Title: Danio rerio Inositol 1,4,5-trisphosphate receptor (itpr2)

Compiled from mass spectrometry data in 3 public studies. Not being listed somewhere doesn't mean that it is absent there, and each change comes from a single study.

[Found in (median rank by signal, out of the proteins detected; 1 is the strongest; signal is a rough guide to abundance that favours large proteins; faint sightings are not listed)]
  sperm | #2800 of 4700 (1 study)
  PAC2 cells | #3900 of 6400 (1 study)
  larval trunk | #4600 of 6800 (1 study)